Proteins of Rhizobium leguminosarum bv. viciae bacteroids from pea root nodules (rows 1–268 of 1879)

Pea plants were inoculated with Rhizobium leguminosarum bv. viciae strain 3841 or with a mutant lacking glutathione peroxidase (gpxA), and bacteroid proteins were extracted from four-week-old root nodules. Bacteroids are the differentiated, nitrogen-fixing form of the bacterium living inside nodule cells, where they reduce atmospheric nitrogen to ammonia using nitrogenase. Wild-type and mutant material are combined here to describe the bacteroid proteome as a whole.

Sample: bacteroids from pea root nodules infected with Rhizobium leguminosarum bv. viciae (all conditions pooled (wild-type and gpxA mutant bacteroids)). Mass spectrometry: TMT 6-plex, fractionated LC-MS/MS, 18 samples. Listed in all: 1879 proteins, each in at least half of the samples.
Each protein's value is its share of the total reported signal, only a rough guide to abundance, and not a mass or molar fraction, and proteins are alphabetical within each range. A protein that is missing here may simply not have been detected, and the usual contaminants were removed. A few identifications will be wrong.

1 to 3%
symbol	accession	protein
acnA	Q1MAL8	Aconitate hydratase
nifD	Q1M7Z3	Nitrogenase protein alpha chain

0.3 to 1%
gene	accession	name
atpA	Q1MAZ0	ATP synthase subunit alpha
atpD	Q1MAZ2	ATP synthase subunit beta
bamA	Q1MH47	Outer membrane protein assembly factor BamA
BraC	Q1MCU5	Solute-binding component of a broad range amino acid ABC transporter
carB	Q1MDS0	Carbamoyl-phosphate synthase large chain
ccsA	Q1MH41	Citrate synthase
clpB	Q1MBB5	Chaperone protein ClpB
dnaK	Q1MN11	Chaperone protein DnaK
dppA	Q1ML81	Putative dipeptide binding component of ABC transporter
fbpA	Q1MAH1	Putative iron(III)-binding periplasmic protein
fixC	Q1M7V6	Nitrogen fixation FixC protein
fusA	Q1MIE4	Elongation factor G
gabD2	Q1MN63	Succinate-semialdehyde dehydrogenase
goaG	Q1MN62	Putative 4-aminobutyrate aminotransferase
groEL1	Q1MKX4	Chaperonin GroEL 1
groSch1	Q1MKX3	10 kDa chaperonin
icd	Q1MG04	Isocitrate dehydrogenase
ileS	Q1MKW8	Isoleucine--tRNA ligase
katG	Q1M498	Catalase-peroxidase
lon	Q1MIM5	Lon protease
lpdA	Q1MAX0	Dihydrolipoyl dehydrogenase
mdh	O33525	Malate dehydrogenase
nifH	Q1M7Z2	Nitrogenase iron protein
nifK	Q1M7Z4	Nitrogenase molybdenum-iron protein beta chain
pdhB	Q1MH33	Pyruvate dehydrogenase E1 component subunit beta
pnp	Q1MN44	Polyribonucleotide nucleotidyltransferase
RL0874	Q1MKY4	Putative aldo/keto reductase
RL0899	Q1MKV8	Putative maturation protein
RL2654	Q1MFY1	Putative transmembrane protein
RL3960	Q1MC81	D-3-phosphoglycerate dehydrogenase
RL4103	Q1MBU1	Conserved hypothetical exported protein
rne	Q1MIH4	Ribonuclease E
rpoB	Q1MIE9	DNA-directed RNA polymerase subunit beta
rpoC	Q1MIE8	DNA-directed RNA polymerase subunit beta'
sucA	Q1MAW4	Putative 2-oxoglutarate dehydrogenase E1 component
sucC	Q1MAW1	Succinate--CoA ligase [ADP-forming] subunit beta
sufB	Q1MG53	Putative iron-sulfur cluster formation subunit protein
tig	Q1MHK9	Trigger factor
tuf1	Q1MIE3	Elongation factor Tu
typA	Q1MAP6	Putative GTP-binding protein TypA/BipA (Tyrosine phosphorylated protein A)

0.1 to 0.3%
gene	accession	protein_name
aapJ	Q52812	General L-amino acid-binding periplasmic protein AapJ
aatA	Q1MDP6	Aminotransferase
accC1	Q1MHI3	Biotin carboxylase
acoD	Q1MBC7	Putative acetaldehyde dehydrogenase
acsA3	Q1M829	Acetyl-coenzyme A synthetase
aglE	Q1MLB4	Abc transporter, substrate binding protein (Agr_c_1045p)
ahcY	Q1MNC6	Adenosylhomocysteinase
alaS	Q1MFZ9	Alanine--tRNA ligase
argB	Q1MM66	Acetylglutamate kinase
argG2	Q1MAN9	Argininosuccinate synthase 2
argS	Q1MHN0	Arginine--tRNA ligase
aroG	Q1MFU8	Phospho-2-dehydro-3-deoxyheptonate aldolase
aspC	Q1MBB0	Aspartokinase
aspS	Q1MIW0	Aspartate--tRNA(Asp/Asn) ligase
atpG	Q1MAZ1	ATP synthase gamma chain
atpH	Q1MAY9	ATP synthase subunit delta
bmpA	Q1MGQ4	Putative basic membrane lipoprotein
braC3	Q1MDE9	Leu/Ile/Val-binding protein BraC3
cbbT	Q1MC36	Transketolase
citM	Q1MAW6	Dihydrolipoyllysine-residue succinyltransferase component of 2-oxoglutarate dehydrogenase complex
clpA	Q1MH62	Putative ATP-dependent Clp protease ATP-binding subunit
clpP3	Q1MDH4	ATP-dependent Clp protease proteolytic subunit 3
ctpA	Q1MA65	Putative carboxy-terminal processing protease
cyaA11	Q1MBD7	Putative adenylate/guanylate cyclase
cysK	Q1MMH2	Putative cysteine synthase
dcp	Q1MAP5	Putative peptidyl-dipeptidase
deaD	Q1MGD0	Putative cold-shock DEAD-box protein A (ATP-dependent RNA helicase DEAD)
degP1	Q1MJC5	Periplasmic serine endoprotease DegP-like
dme	Q1MFW3	Putative NADP-dependent malic enzyme
dnaJ	Q1MN12	Chaperone protein DnaJ
dnaN	Q1MMH8	Beta sliding clamp
eno	Q1MH36	Enolase
exoN	Q1MBW3	UTP--glucose-1-phosphate uridylyltransferase
fabI2	Q1MKJ7	Enoyl-[acyl-carrier-protein] reductase
fixA	Q1M7V4	FixA electron transfer protein
fixO2	Q1M8X1	Putative transmembrane cytochrome c oxidase fixO protein
fixP1	Q1M7U7	Cbb3-type cytochrome c oxidase subunit
fixP2	Q1M8X3	Cbb3-type cytochrome c oxidase subunit
fumA	Q1MFT1	Fumarate hydratase class I
fumC	Q1MFT3	Fumarate hydratase class II
gabT2	Q1MLW0	Acetylornithine aminotransferase
gap	Q1MC35	Glyceraldehyde-3-phosphate dehydrogenase
gatA	Q1MHJ5	Glutamyl-tRNA(Gln) amidotransferase subunit A
gatB	Q1MHI9	Aspartyl/glutamyl-tRNA(Asn/Gln) amidotransferase subunit B
gcvP	Q1MG62	Glycine dehydrogenase (decarboxylating)
gdhB	Q1MA37	Putative arginine inducible NAD-dependent glutamate dehydrogenase
glgP	Q1MBT0	Alpha-1,4 glucan phosphorylase
glnA	Q1MGN7	Glutamine synthetase
glyA	Q1MIU5	Serine hydroxymethyltransferase
glyS	Q1MKQ6	Glycine--tRNA ligase beta subunit
gnd	Q1MFH7	6-phosphogluconate dehydrogenase, decarboxylating
greA	Q1MDR7	Transcription elongation factor GreA
groEL3	Q1M3H2	Chaperonin GroEL 3
groL	Q1M8J9	60 kDa chaperonin
grpE	Q1MMC9	Protein GrpE
guaA	Q1MMJ7	GMP synthase [glutamine-hydrolyzing]
guaB	Q1ML11	Inosine-5-monophosphate dehydrogenase
gyrA	Q1MGM8	DNA gyrase subunit A
gyrB1	Q1MNE5	DNA gyrase subunit B
hflB	Q1MC76	ATP-dependent zinc metalloprotease FtsH
hisS	Q1MKY0	Histidine--tRNA ligase
hslO	Q1MLV8	33 kDa chaperonin
hslU	Q1MNB3	ATP-dependent protease ATPase subunit HslU
hslV	Q1MNB5	ATP-dependent protease subunit HslV
hspF	Q1MI33	Putative small heat shock protein
ibpA	Q1MBV5	Putative heat shock protein A
ilvC	Q1MED4	Ketol-acid reductoisomerase (NADP(+))
ilvD	Q1MIB2	Dihydroxy-acid dehydratase
infB	Q1MN39	Translation initiation factor IF-2
iolA	Q1ML83	Malonic semialdehyde oxidative decarboxylase
leuA	Q1MDH6	2-isopropylmalate synthase
leuB	Q1MA50	3-isopropylmalate dehydrogenase
leuS2	Q1MA25	Leucine--tRNA ligase 2
lldD3	Q1MM67	Putative lactate dehydrogenase
metG	Q1MGG1	Methionine--tRNA ligase
metH	Q1MDX8	Methionine synthase
metK	Q1MMC2	Putative S-adenosylmethionine synthetase
nadE1	Q1MFU6	Glutamine-dependent NAD(+) synthetase
ndvB	Q1MAB2	Putative transmembrane beta (1-->2) glucan biosynthesis protein
nifB	Q1M7V9	FeMo cofactor biosynthesis protein
nifE	Q1M7Z5	Putative nitrogenase iron-molybdenum cofactor biosynthesis protein NifE
nifN	Q1M7Z6	Putative nitrogenase iron-molybdenum cofactor biosynthesis protein NifN
nqo1	Q1MIL0	NADH-quinone oxidoreductase subunit F
nqo2	Q1MIL1	Putative NADH-quinone oxidoreductase subunit E
nqo3	Q1MIK8	NADH-quinone oxidoreductase
nusA	Q1MN37	Transcription termination/antitermination protein NusA
nusG	Q1MIF5	Transcription termination/antitermination protein NusG
oppA	Q1MDE6	Putative solute-binding component of ABC transporter
pckA	Q1MNG2	Phosphoenolpyruvate carboxykinase (ATP)
pdhA	Q1MH34	Pyruvate dehydrogenase E1 component subunit alpha
pdhC	Q1MH32	Acetyltransferase component of pyruvate dehydrogenase complex
pgi	Q1MM06	Glucose-6-phosphate isomerase
pgk	Q1MC31	Phosphoglycerate kinase
pgm	Q1MBS6	Putative phosphoglucomutase
phaA	Q1MAD4	Putative acetyl-CoA acetyltransferase
pheT	Q1MMP2	Phenylalanine--tRNA ligase beta subunit
phhA	Q1MI56	Putative phenylalanine-4-hydroxylase
polA	Q1MN03	DNA polymerase I
ppiD	Q1MGE3	Putative peptidyl-prolyl cis-trans isomerase D
prkA	Q1ME64	Putative PrkA protein kinase
pRL100097	Q1M846	Elp3/MiaA/NifB-like radical SAM core domain-containing protein
pRL100098	Q1M845	Radical SAM family RiPP maturation amino acid epimerase
pRL100103	Q1M843	Putative alcohol dehydrogenase
pRL100104	Q1M842	Poly(3-hydroxyalkanoate) polymerase subunit PhaE
pRL100105	Q1M841	Putative polyhydroxyalkanoate synthase subunit C
pRL100119	Q1M831	Acetate CoA-transferase YdiF
pRL120011	Q1M592	Putative substrate-binding periplasmic protein
pRL120556	Q1M3Q9	Putative substrate-binding component of ABC transporter
pRL120610	Q1M3K4	Putative substrate-binding component of ABC transporter
pRL90047	Q1M8K9	Putative universal stress protein
pRL90101	Q1M8R5	Putative periplasmic binding protein component of transporter
PssP	Q1MD28	Putative exopolysachharide biosynthesis transport protein
ptrB	Q1MJK3	Putative protease II
purA	Q1MCS2	Adenylosuccinate synthetase
purB	Q1MG34	Adenylosuccinate lyase
purH	Q1MA35	Bifunctional purine biosynthesis protein PurH
purL	Q1MG23	Phosphoribosylformylglycinamidine synthase subunit PurL
pyrH	Q1MH52	Uridylate kinase
qatX1	Q1MDF6	Putative solute-binding component of ABC transporter
qatX2	Q1MLZ8	Putative solute-binding component of ABC transporter
rho	Q1MA17	Transcription termination factor Rho
rkpK	Q1MD23	UDP-glucose 6-dehydrogenase
RL0025	Q1MND2	Thioredoxin
RL0143	Q1MN20	Putative Pfk family kinase
RL0157	Q1MN06	Putative peptidase
RL0196	Q1MMW7	Putative outer membrane basic lipo-protein
RL0286	Q1MMM6	Putative aminopeptidase
RL0322	Q1MMJ0	Putative iron-regulated protein
RL0474	Q1MM35	Putative aldo-keto reductase
RL0489	Q1MM20	Putative solute-binding component of ABC transporter
RL0518	Q1MLZ2	Putative solute-binding component of ABC transporter
RL0542	Q1MLW7	Putative solute-binding component of ABC transporter
RL0594	Q1MLR6	Putative fatty oxidation complex subunit
RL0763	Q1ML96	Putrescine-binding periplasmic protein
RL0900	Q1MKV7	Putative inositol monophosphate family protein
RL0920	Q1MKT7	Iron-sulfur cluster carrier protein
RL1043	Q1MKG5	Putative solute-binding component of ABC transporter
RL1276	Q1MJT8	Putative quinone oxidoreductase
RL1311	Q1MJQ2	Helicase HerA-like C-terminal domain-containing protein
RL1682	Q1MIN3	Phosphate-binding protein PstS
RL1868	Q1MI48	Putative universal stress related protein
RL1878	Q1MI38	Putative peptidoglycan binding protein
RL1945	Q1MHX2	Vitamin B12-dependent ribonucleotide reductase
RL2003	Q1MHR5	Putative peroxidase
RL2036	Q1MHN5	Putative outer membrane transport protein
RL2246	Q1MH29	Dihydrolipoyl dehydrogenase
RL2272	Q1MH03	EF-hand domain-containing protein
RL2390	Q1MGN9	Putative invasion-associated protein
RL2405	Q1MGM4	Peptidyl-prolyl cis-trans isomerase
RL2752	Q1MFN3	Putative OmpA family protein
RL2753	Q1MFN2	Putative solute-binding component of ABC transporter
RL2796	Q1MFI8	Putative solute-binding component of ABC transporter
RL3329	Q1ME11	Putative lytic transglycosylase
RL3333	Q1ME07	Putative ATP-binding component of ABC transporter
RL3350	Q1MDZ0	Putative solute-binding component of ABC transporter
RL3359	Q1MDY1	Putative solute-binding component of ABC transporter
RL3410	Q1MDS9	Putative GatB/Yqey family protein
RL3432	Q1MDQ7	Putative glycerol trinitrate reductase
RL3554	Q1MDD5	Putative transmembrane protein
RL3613	Q1MD75	Putative aldehyde dehydrogenase
RL3617	Q1MD71	Putative solute-binding component of ABC transporter
RL3624	Q1MD64	Putative solute-binding component of ABC transporter
RL3674	Q1MD16	Putative phosphomannomutase (NoeK-like)
RL4012	Q1MC30	Fructose-bisphosphate aldolase
RL4068	Q1MBX5	Putative peptidase
RL4075	Q1MBW9	Putative 5-nucleotidase
RL4148	Q1MBP6	Putative cobalamin synthesis protein
RL4297	Q1MB98	Peptidylprolyl isomerase
RL4302	Q1MB93	Putative oxidoreductase
RL4638	Q1MAB7	Pyruvate carboxylase
RL4651	Q1MAA5	Putative solute-binding component of ABC transporter
ropA2	Q1MJ66	Porin
rplB	Q1MID8	Large ribosomal subunit protein uL2
rplC	Q1MIE1	Large ribosomal subunit protein uL3
rplE	Q1MIC9	Large ribosomal subunit protein uL5
rplJ	Q1MIF1	Large ribosomal subunit protein uL10
rplS	Q1MAK2	Large ribosomal subunit protein bL19
rpoA	Q1MIB7	DNA-directed RNA polymerase subunit alpha
rpoD	Q1MDT7	RNA polymerase sigma factor RpoD
rpsA	Q1MN58	30S ribosomal protein S1
rpsB	Q1MH54	Small ribosomal subunit protein uS2
rpsC	Q1MID5	Small ribosomal subunit protein uS3
rpsD	Q1MG11	Small ribosomal subunit protein uS4
rpsE	Q1MIC4	Small ribosomal subunit protein uS5
rpsF	Q1MJ10	Small ribosomal subunit protein bS6
rpsQ	Q1MID2	Small ribosomal subunit protein uS17
sdhA	Q1MAV5	Succinate dehydrogenase flavoprotein subunit
serC	Q1MC80	Phosphoserine transaminase
serS	Q1MHM2	Serine--tRNA ligase
sodA	Q1MJM3	Superoxide dismutase
sseA	Q1MHU0	Putative 3-mercaptopyruvate sulfurtransferase
sucD	Q1MAW3	Succinate--CoA ligase
sufC	Q1MG55	Putative ATP-binding component of ABC transporter
sufD	Q1MG56	Putative iron-sulfur cluster assembly protein
sufS1	Q1MG57	Cysteine desulfurase
talB	Q1MBJ1	Transaldolase
thrS	Q1MGA7	Threonine--tRNA ligase
tldD	Q1MKI9	Putative regulator
trpB	Q1MND6	Tryptophan synthase beta chain
trpE	Q1MDG8	Anthranilate synthase
tsf	Q1MH53	Elongation factor Ts
ttuE	Q1MBY2	Pyruvate kinase
tyrS	Q1MG47	Tyrosine--tRNA ligase
uvrA	Q1MGN1	UvrABC system protein A
valS	Q1MHN6	Valine--tRNA ligase
xylA	Q1MBL8	Xylose isomerase
ychF	Q1MDL0	Ribosome-binding ATPase YchF
yidC	Q1MM58	Membrane protein insertase YidC
zwf1	Q1MLA6	Glucose-6-phosphate 1-dehydrogenase

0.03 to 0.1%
gene	accession	protein_name
fixX	Q1M7V7	Ferredoxin-like protein
infC	Q1MMP6	Translation initiation factor IF-3
kdsA	Q1MH37	2-dehydro-3-deoxyphosphooctonate aldolase
leuS1	Q1MFI6	Leucine--tRNA ligase 1
pcd	Q1MAH0	Putative piperideine-6-carboxylate dehydrogenase
pRL100410	Q1M796	Putative substrate-binding component of ABC transporter
pRL120713	Q1M3A4	Putative substrate-binding component of ABC transporter
RL0639	Q1MLM0	Extracellular solute-binding protein
RL0962	Q1MKP5	Putative ring hydroxylating dioxygenase subunit
RL2645	Q1MFZ0	YcjX family protein
RL3393	Q1MDU6	DUF427 domain-containing protein
RL3490	Q1MDJ9	Putative ATP-binding component of ABC transporter
RL3984	Q1MC58	Putative oxidoreductase
RL4142	Q1MBQ2	Putative solute-binding component of transporter
rplA	Q1MIF3	Large ribosomal subunit protein uL1
secA	Q1MB97	Protein translocase subunit SecA
xfp	Q1MCD9	Probable phosphoketolase

The three nitrogenase subunits (NifD, NifK and NifH) and the electron-transfer protein FixC rank near the top, as expected for actively fixing bacteroids. Many tricarboxylic acid cycle enzymes also rank high, including aconitase, 2-oxoglutarate dehydrogenase, succinyl-CoA ligase, isocitrate dehydrogenase, malate dehydrogenase and citrate synthase, in line with bacteroids respiring plant-supplied dicarboxylates. Spectra were matched only against rhizobial proteins, so pea proteins such as leghemoglobin could not be detected.